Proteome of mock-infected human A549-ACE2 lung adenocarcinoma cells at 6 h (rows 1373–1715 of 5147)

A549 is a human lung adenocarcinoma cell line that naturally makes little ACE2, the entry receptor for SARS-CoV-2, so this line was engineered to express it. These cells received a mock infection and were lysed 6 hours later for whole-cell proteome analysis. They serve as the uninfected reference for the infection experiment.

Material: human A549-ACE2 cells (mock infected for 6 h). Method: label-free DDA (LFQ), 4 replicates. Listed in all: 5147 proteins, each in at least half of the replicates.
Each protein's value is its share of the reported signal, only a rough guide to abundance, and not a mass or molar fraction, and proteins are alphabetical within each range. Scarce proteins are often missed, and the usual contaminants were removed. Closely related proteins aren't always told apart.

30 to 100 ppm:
AARS2 (Alanine--tRNA ligase, mitochondrial); ABHD14B (Putative protein-lysine deacylase ABHD14B); ABRACL (Costars family protein ABRACL); ACACA (Acetyl-CoA carboxylase 1); ACO1 (Cytoplasmic aconitate hydratase); ADISSP (Adipose-secreted signaling protein); AFDN (Afadin); AFG3L2 (Mitochondrial inner membrane m-AAA protease component AFG3L2); AHCYL1 (S-adenosylhomocysteine hydrolase-like protein 1); AHNAK2 (Protein AHNAK2); AKAP17A (A-kinase anchor protein 17A); AKR7A2 (Aflatoxin B1 aldehyde reductase member 2); ALDH3A2 (Aldehyde dehydrogenase family 3 member A2); ANKHD1 (Ankyrin repeat and KH domain-containing protein 1); AP1M1 (AP-1 complex subunit mu-1); AP2A2 (AP-2 complex subunit alpha-2); AP2M1 (AP-2 complex subunit mu); APEH (Acylamino-acid-releasing enzyme); ARF5 (ADP-ribosylation factor 5); ARL3 (ADP-ribosylation factor-like protein 3); ARPC1A (Actin-related protein 2/3 complex subunit 1A); ARPC5 (Actin-related protein 2/3 complex subunit 5); ATL3 (Atlastin-3); ATOX1 (Copper transport protein ATOX1); ATP2B1 (Plasma membrane calcium-transporting ATPase 1); ATP5IF1 (ATPase inhibitor, mitochondrial); ATP5ME (ATP synthase F(0) complex subunit e, mitochondrial); ATP5MK (ATP synthase F(0) complex subunit k, mitochondrial); ATP5PF (ATP synthase peripheral stalk subunit F6, mitochondrial).
ATP6V1C1 (V-type proton ATPase subunit C 1); ATP6V1E1 (V-type proton ATPase subunit E 1); BAX (Apoptosis regulator BAX); BID (BH3-interacting domain death agonist); BLVRA (Biliverdin reductase A); BROX (BRO1 domain-containing protein BROX); BTF3L4 (Transcription factor BTF3 homolog 4); CAB39 (Calcium-binding protein 39); CAPZA2 (F-actin-capping protein subunit alpha-2); CARM1 (Histone-arginine methyltransferase CARM1); CAST (Calpastatin); CAT (Catalase); CBX1 (Chromobox protein homolog 1); CD2AP (CD2-associated protein); CD2BP2 (CD2 antigen cytoplasmic tail-binding protein 2); CD44 (CD44 antigen); CDK2 (Cyclin-dependent kinase 2); CDV3 (Protein CDV3 homolog); CEP170 (Centrosomal protein of 170 kDa); CFL2 (Cofilin-2); CNIH4 (Protein cornichon homolog 4); COPS5 (COP9 signalosome complex subunit 5); COPS6 (COP9 signalosome complex subunit 6); COPS7B (COP9 signalosome complex subunit 7b); COPS8 (COP9 signalosome complex subunit 8); COX6C (Cytochrome c oxidase subunit 6C); COX7C (Cytochrome c oxidase subunit 7C, mitochondrial); CPS1 (Carbamoyl-phosphate synthase [ammonia], mitochondrial); CPSF2 (Cleavage and polyadenylation specificity factor subunit 2).
CPSF3 (Cleavage and polyadenylation specificity factor subunit 3); CRK (Adapter molecule crk); CSK (Tyrosine-protein kinase CSK); CSTF3 (Cleavage stimulation factor subunit 3); CUL2 (Cullin-2); CUL3 (Cullin-3); CWF19L1 (CWF19-like protein 1); CYB5A (Cytochrome b5); CYFIP1 (Cytoplasmic FMR1-interacting protein 1); CYP51A1 (Lanosterol 14-alpha demethylase); DCXR (L-xylulose reductase); DDRGK1 (DDRGK domain-containing protein 1); DDX20 (Probable ATP-dependent RNA helicase DDX20); DDX24 (ATP-dependent RNA helicase DDX24); DDX39A (ATP-dependent RNA helicase DDX39A); DIABLO (Diablo IAP-binding mitochondrial protein); DNAJB11 (DnaJ homolog subfamily B member 11); DNAJC2 (DnaJ homolog subfamily C member 2); EARS2 (Nondiscriminating glutamyl-tRNA synthetase EARS2, mitochondrial); EBP (3-beta-hydroxysteroid-Delta(8),Delta(7)-isomerase); ECI2 (Enoyl-CoA delta isomerase 2); EDC3 (Enhancer of mRNA-decapping protein 3); EEA1 (Early endosome antigen 1); EEF1A2 (Elongation factor 1-alpha 2); EHD4 (EH domain-containing protein 4); EIF2AK2 (Interferon-induced, double-stranded RNA-activated protein kinase); EIF2B2 (Translation initiation factor eIF2B subunit beta); EIF4E (Eukaryotic translation initiation factor 4E); EML4 (Echinoderm microtubule-associated protein-like 4).
ENY2 (Transcription and mRNA export factor ENY2); EPS15L1 (Epidermal growth factor receptor substrate 15-like 1); EXOSC4 (Exosome complex component RRP41); EXOSC8 (Exosome complex component RRP43); FAM120A (Constitutive coactivator of PPAR-gamma-like protein 1); FAM136A (Protein FAM136A); FERMT2 (Fermitin family homolog 2); FKBP8 (Peptidyl-prolyl cis-trans isomerase FKBP8); FLII (Protein flightless-1 homolog); FMR1 (Fragile X messenger ribonucleoprotein 1); FTO (Alpha-ketoglutarate-dependent dioxygenase FTO); FXR2 (RNA-binding protein FXR2); GABARAPL2 (Gamma-aminobutyric acid receptor-associated protein-like 2); GALK1 (Galactokinase); GAR1 (H/ACA ribonucleoprotein complex subunit 1); GATAD2A (Transcriptional repressor p66-alpha); GCLM (Glutamate--cysteine ligase regulatory subunit); GEMIN4 (Gem-associated protein 4); GET3 (ATPase GET3); GIGYF2 (GRB10-interacting GYF protein 2); GINS4 (DNA replication complex GINS protein SLD5); GLG1 (Golgi apparatus protein 1); GNAI2 (Guanine nucleotide-binding protein G(i) subunit alpha-2); GNAS (Guanine nucleotide-binding protein G(s) subunit alpha isoforms short); GNL2 (Nucleolar GTP-binding protein 2); GNPDA1 (Glucosamine-6-phosphate deaminase 1); GPHN (Gephyrin); GSTK1 (Glutathione S-transferase kappa 1); GSTM3 (Glutathione S-transferase Mu 3).
GTF2F2 (General transcription factor IIF subunit 2); GTF3C1 (General transcription factor 3C polypeptide 1); GYS1 (Glycogen [starch] synthase, muscle); H1-0 (Histone H1.0); HCCS (Holocytochrome c-type synthase); HDAC1 (Histone deacetylase 1); HDDC2 (5'-deoxynucleotidase HDDC2); HEXB (Beta-hexosaminidase subunit beta); HGS (Hepatocyte growth factor-regulated tyrosine kinase substrate); HINT2 (Adenosine 5'-monophosphoramidase HINT2); HLA-A (HLA class I histocompatibility antigen, A alpha chain); HMOX2 (Heme oxygenase 2); HSD17B12 (Very-long-chain 3-oxoacyl-CoA reductase); HSDL2 (Hydroxysteroid dehydrogenase-like protein 2); IFT27 (Intraflagellar transport protein 27 homolog); IGF2R (Cation-independent mannose-6-phosphate receptor); ILKAP (Integrin-linked kinase-associated serine/threonine phosphatase 2C); IMPDH1 (Inosine-5'-monophosphate dehydrogenase 1); ISOC1 (Isochorismatase domain-containing protein 1); ISYNA1 (Inositol-3-phosphate synthase 1); JPT2 (Jupiter microtubule associated homolog 2); KDELR2 (ER lumen protein-retaining receptor 2); KIF2A (Kinesin-like protein KIF2A); KIF4A (Chromosome-associated kinesin KIF4A); KIFBP (KIF-binding protein); KRR1 (KRR1 small subunit processome component homolog); LACTB2 (Endoribonuclease LACTB2); LAMTOR5 (Ragulator complex protein LAMTOR5); LIN7C (Protein lin-7 homolog C).
LSM12 (Protein LSM12); LSM3 (U6 snRNA-associated Sm-like protein LSm3); LSM4 (U6 snRNA-associated Sm-like protein LSm4); LSM6 (U6 snRNA-associated Sm-like protein LSm6); LSM8 (U6 snRNA-associated Sm-like protein LSm8); LUC7L3 (Luc7-like protein 3); LYPLA1 (Acyl-protein thioesterase 1); LYPLA2 (Acyl-protein thioesterase 2); MACF1 (Microtubule-actin cross-linking factor 1, isoforms 1/2/3/4/5); MAGED2 (Melanoma-associated antigen D2); MAP2K1 (Dual specificity mitogen-activated protein kinase kinase 1); MAP2K2 (Dual specificity mitogen-activated protein kinase kinase 2); MAZ (Myc-associated zinc finger protein); MCCC2 (Methylcrotonoyl-CoA carboxylase beta chain, mitochondrial); ME1 (NADP-dependent malic enzyme); MGST3 (Glutathione S-transferase 3, mitochondrial); MIA3 (Transport and Golgi organization protein 1 homolog); MLEC (Malectin); MMS19 (MMS19 nucleotide excision repair protein homolog); MORF4L1 (Mortality factor 4-like protein 1); MPHOSPH10 (U3 small nucleolar ribonucleoprotein protein MPP10); MPST (3-mercaptopyruvate sulfurtransferase); MRPL37 (Large ribosomal subunit protein mL37); MRPL46 (Large ribosomal subunit protein mL46); MRPS23 (Small ribosomal subunit protein mS23); MRPS31 (Small ribosomal subunit protein mS31); MRPS34 (Small ribosomal subunit protein mS34); MRPS7 (Small ribosomal subunit protein uS7m); MRPS9 (Small ribosomal subunit protein uS9m).
MT-CO1 (Cytochrome c oxidase subunit 1); MTR (Methionine synthase); MVP (Major vault protein); MYCBP (c-Myc-binding protein); MYO1B (Unconventional myosin-Ib); MYO6 (Unconventional myosin-VI); NAE1 (NEDD8-activating enzyme E1 regulatory subunit); NCKAP1 (Nck-associated protein 1); NDUFA4 (Cytochrome c oxidase subunit NDUFA4); NDUFA8 (NADH dehydrogenase [ubiquinone] 1 alpha subcomplex subunit 8); NDUFAB1 (Acyl carrier protein, mitochondrial); NEDD8 (Ubiquitin-like protein NEDD8); NENF (Neudesin); NHLRC2 (NHL repeat-containing protein 2); NMT1 (Glycylpeptide N-tetradecanoyltransferase 1); NNT (NAD(P) transhydrogenase, mitochondrial); NOB1 (RNA-binding protein NOB1); NOSIP (Nitric oxide synthase-interacting protein); NOVA2 (RNA-binding protein Nova-2); NTPCR (Cancer-related nucleoside-triphosphatase); NUCB2 (Nucleobindin-2); NUCKS1 (Nuclear ubiquitous casein and cyclin-dependent kinase substrate 1); NUP107 (Nuclear pore complex protein Nup107); NUP153 (Nuclear pore complex protein Nup153); NUP160 (Nuclear pore complex protein Nup160); NUP43 (Nucleoporin Nup43); NUP54 (Nucleoporin p54); NUP62 (Nuclear pore glycoprotein p62); NVL (Nuclear valosin-containing protein-like).
OGFOD1 (Prolyl 3-hydroxylase OGFOD1); OPA1 (Dynamin-like GTPase OPA1, mitochondrial); OSGEP (tRNA N6-adenosine threonylcarbamoyltransferase); OXSR1 (Serine/threonine-protein kinase OSR1); P4HA1 (Prolyl 4-hydroxylase subunit alpha-1); PAPSS1 (Bifunctional 3'-phosphoadenosine 5'-phosphosulfate synthase 1); PBDC1 (Protein PBDC1); PDCD10 (Programmed cell death protein 10); PDCD4 (Programmed cell death protein 4); PDE12 (2',5'-phosphodiesterase 12); PELP1 (Proline-, glutamic acid- and leucine-rich protein 1); PGM2 (Phosphopentomutase); PGM3 (Phosphoacetylglucosamine mutase); PHPT1 (14 kDa phosphohistidine phosphatase); PIR (Pirin); PKN2 (Serine/threonine-protein kinase N2); PLAA (Phospholipase A-2-activating protein); PLOD1 (Procollagen-lysine,2-oxoglutarate 5-dioxygenase 1); PLRG1 (Pleiotropic regulator 1); POLA1 (DNA polymerase alpha catalytic subunit); POLD1 (DNA polymerase delta catalytic subunit); POLDIP2 (Polymerase delta-interacting protein 2); POLDIP3 (Polymerase delta-interacting protein 3); POLE3 (DNA polymerase epsilon subunit 3); POLR1A (DNA-directed RNA polymerase I subunit RPA1); POLR2H (DNA-directed RNA polymerases I, II, and III subunit RPABC3); PON2 (Serum paraoxonase/arylesterase 2); PPIH (Peptidyl-prolyl cis-trans isomerase H); PPP1CB (Serine/threonine-protein phosphatase PP1-beta catalytic subunit).
PPP1CC (Serine/threonine-protein phosphatase PP1-gamma catalytic subunit); PPP1R12A (Protein phosphatase 1 regulatory subunit 12A); PPP4R3A (Serine/threonine-protein phosphatase 4 regulatory subunit 3A); PRIM2 (DNA primase large subunit); PRPF3 (U4/U6 small nuclear ribonucleoprotein Prp3); PSPH (Phosphoserine phosphatase); PTCD3 (Small ribosomal subunit protein mS39); PTPA (Serine/threonine-protein phosphatase 2A activator); PUM1 (Pumilio homolog 1); PUM3 (Pumilio homolog 3); PUS7 (Pseudouridylate synthase 7 homolog); PWP1 (Periodic tryptophan protein 1 homolog); PWP2 (Periodic tryptophan protein 2 homolog); RAB1B (Ras-related protein Rab-1B); RAD21 (Double-strand-break repair protein rad21 homolog); RAE1 (mRNA export factor RAE1); RANBP3 (Ran-binding protein 3); RAP1GDS1 (Rap1 GTPase-GDP dissociation stimulator 1); RBM10 (RNA-binding protein 10); RBM15 (RNA-binding protein 15); RBM17 (Splicing factor 45); REEP5 (Receptor expression-enhancing protein 5); RFC2 (Replication factor C subunit 2); RFC3 (Replication factor C subunit 3); RFC4 (Replication factor C subunit 4); RIF1 (Telomere-associated protein RIF1); RNF20 (E3 ubiquitin-protein ligase BRE1A); RNPS1 (RNA-binding protein with serine-rich domain 1); ROCK2 (Rho-associated protein kinase 2).
RPL37A (Large ribosomal subunit protein eL43); RPL7L1 (Ribosomal protein uL30-like); RPS6KA3 (Ribosomal protein S6 kinase alpha-3); RRS1 (Ribosome biogenesis regulatory protein homolog); RTN1 (Reticulon-1); RTN3 (Reticulon-3); S100A13 (Protein S100-A13); SAMHD1 (Deoxynucleoside triphosphate triphosphohydrolase SAMHD1); SAMM50 (Sorting and assembly machinery component 50 homolog); SCAF4 (SR-related and CTD-associated factor 4); SDCBP (Syntenin-1); SDF2L1 (Stromal cell-derived factor 2-like protein 1); SEC22B (Vesicle-trafficking protein SEC22b); SEC24C (Protein transport protein Sec24C); SEC61G (Protein transport protein Sec61 subunit gamma); SEC63 (Translocation protein SEC63 homolog); SH3BGRL (Adapter SH3BGRL); SH3GL1 (Endophilin-A2); SH3GLB1 (Endophilin-B1); SLC16A1 (Monocarboxylate transporter 1); SLC25A1 (Tricarboxylate transport protein, mitochondrial); SLC7A5 (Large neutral amino acids transporter small subunit 1); SMAP (Small acidic protein); SMARCA4 (SWI/SNF-related matrix-associated actin-dependent regulator of chromatin subfamily A member 4); SMNDC1 (Survival of motor neuron-related-splicing factor 30); SMS (Spermine synthase); SNX1 (Sorting nexin-1); SORD (Sorbitol dehydrogenase); SPAG9 (C-Jun-amino-terminal kinase-interacting protein 4).
SPCS2 (Signal peptidase complex subunit 2); SPTLC1 (Serine palmitoyltransferase 1); SQSTM1 (Sequestosome-1); SRPRA (Signal recognition particle receptor subunit alpha); SRSF4 (Serine/arginine-rich splicing factor 4); SRSF5 (Serine/arginine-rich splicing factor 5); STAG2 (Cohesin subunit SA-2); STAM (Signal transducing adapter molecule 1); SUMO1 (Small ubiquitin-related modifier 1); TACO1 (Translational activator of cytochrome c oxidase 1); TCAF1 (TRPM8 channel-associated factor 1); TECR (Very-long-chain enoyl-CoA reductase); TES (Testin); TFAM (Transcription factor A, mitochondrial); TIA1 (Cytotoxic granule associated RNA binding protein TIA1); TM9SF2 (Transmembrane 9 superfamily member 2); TM9SF3 (Transmembrane 9 superfamily member 3); TMEM33 (Transmembrane protein 33); TNKS1BP1 (182 kDa tankyrase-1-binding protein); TOMM22 (Mitochondrial import receptor subunit TOM22 homolog); TP53BP1 (TP53-binding protein 1); TRIM25 (E3 ubiquitin/ISG15 ligase TRIM25); TRIP12 (E3 ubiquitin-protein ligase TRIP12); TRIP13 (Pachytene checkpoint protein 2 homolog); TTC4 (Tetratricopeptide repeat protein 4); TUBA1A/TUBA3D/TUBA3C/… (Tubulin alpha-1A chain); TUBB6 (Tubulin beta-6 chain); TWF1 (Twinfilin-1); TXLNG (Gamma-taxilin).
TXNDC12 (Thioredoxin domain-containing protein 12); UAP1 (UDP-N-acetylhexosamine pyrophosphorylase); UBAP2 (Ubiquitin-associated protein 2); UBE2D1 (Ubiquitin-conjugating enzyme E2 D1); UBE2T (Ubiquitin-conjugating enzyme E2 T); UBE2V1 (Ubiquitin-conjugating enzyme E2 variant 1); UBL5 (Ubiquitin-like protein 5); UBQLN2 (Ubiquilin-2); UGP2 (UTP--glucose-1-phosphate uridylyltransferase); UQCRQ (Cytochrome b-c1 complex subunit 8); UTP15 (U3 small nucleolar RNA-associated protein 15 homolog); UTP18 (U3 small nucleolar RNA-associated protein 18 homolog); VAPB (Vesicle-associated membrane protein-associated protein B/C); WBP11 (WW domain-binding protein 11); WDHD1 (WD repeat and HMG-box DNA-binding protein 1); WDR18 (WD repeat-containing protein 18); YLPM1 (YLP motif-containing protein 1); YY1 (Transcriptional repressor protein YY1); ZC3H11A (Zinc finger CCCH domain-containing protein 11A); ZC3H14 (Zinc finger CCCH domain-containing protein 14); ZNF638 (Zinc finger protein 638); ZNRD2 (Protein ZNRD2); ZPR1 (Zinc finger protein ZPR1); ZW10 (Centromere/kinetochore protein zw10 homolog).